## Proteins co-purifying with HA-tagged wild-type ClC-5 versus control pull-downs in human renal proximal tubule epithelial cells

ClC-5, encoded by CLCN5, is a chloride/proton exchanger in the endosomes of kidney proximal tubule cells, where it supports the endocytic uptake of filtered proteins. Mutations in it cause Dent's disease, an X-linked tubulopathy. Here endogenous CLCN5 was deleted in human proximal tubule epithelial cells and HA-tagged wild-type ClC-5 was reintroduced. Anti-HA pull-downs from these cells were compared with pull-downs from control cells to find proteins that associate with the transporter.

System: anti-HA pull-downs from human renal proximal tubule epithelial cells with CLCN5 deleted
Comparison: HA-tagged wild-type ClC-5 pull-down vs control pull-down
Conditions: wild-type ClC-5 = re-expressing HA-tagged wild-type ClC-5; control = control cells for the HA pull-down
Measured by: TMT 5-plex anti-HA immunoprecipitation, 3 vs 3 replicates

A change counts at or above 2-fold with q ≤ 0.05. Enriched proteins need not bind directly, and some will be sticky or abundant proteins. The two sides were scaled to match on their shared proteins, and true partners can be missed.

Of 2177 proteins compared, 45 were enriched.

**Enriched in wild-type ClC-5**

| gene | fold change | consistent replicates |
| --- | --- | --- |
| CLCN5 | 7x | 3/3 |
| PTGES2 | 6.6x | 3/3 |
| GPNMB | 4.8x | 3/3 |
| ZNHIT2 | 3.5x | 3/3 |
| XDH | 3.3x | 3/3 |
| TMEM9 | 3.1x | 3/3 |
| VDAC1 | 3.1x | 3/3 |
| TRIM5 | 3.1x | 3/3 |
| AS3MT | 3x | 3/3 |
| DPP4 | 2.8x | 3/3 |
| PGRMC2 | 2.7x | 3/3 |
| TMEM9B | 2.6x | 3/3 |
| ENDOD1 | 2.6x | 2/2 |
| ANKRD13A | 2.6x | 3/3 |
| CYSTM1 | 2.6x | 3/3 |
| PACSIN3 | 2.5x | 3/3 |
| ATP1B1 | 2.5x | 3/3 |
| CD63 | 2.4x | 2/2 |
| ANPEP | 2.4x | 3/3 |
| TMEM43 | 2.4x | 3/3 |
| CHP1 | 2.3x | 3/3 |
| SCFD1 | 2.3x | 3/3 |
| RPN1 | 2.3x | 3/3 |
| VDAC2 | 2.3x | 3/3 |
| MLEC | 2.3x | 3/3 |
| PLSCR1 | 2.3x | 3/3 |
| GBF1 | 2.2x | 2/2 |
| SLC3A2 | 2.2x | 3/3 |
| LAMA3 | 2.2x | 3/3 |
| IPO9 | 2.2x | 2/2 |
| STT3A | 2.1x | 3/3 |
| HM13 | 2.1x | 3/3 |
| EI24 | 2.1x | 3/3 |
| FIBCD1 | 2.1x | 2/2 |
| SLC7A5 | 2.1x | 3/3 |
| AP5Z1 | 2.1x | 2/2 |
| SLC25A3 | 2.1x | 3/3 |
| TMED10 | 2.1x | 3/3 |
| ILVBL | 2x | 2/2 |
| PRXL2A | 2x | 3/3 |
| SSR3 | 2x | 2/2 |
| TECR | 2x | 2/2 |
| SLC25A11 | 2x | 3/3 |
| AFG3L2 | 2x | 3/3 |
| NEDD4 | 2x | 3/3 |

Besides ClC-5 itself, the enriched proteins are mostly membrane and secretory-pathway proteins. They include the proximal tubule brush-border peptidases DPP4 and ANPEP, the endolysosomal proteins CD63, TMEM9 and TMEM9B, and ER components such as RPN1 and malectin. Pull-downs of a detergent-solubilised membrane protein can carry along neighbouring membrane proteins, such as the mitochondrial VDAC1 and VDAC2, so individual partners need independent confirmation.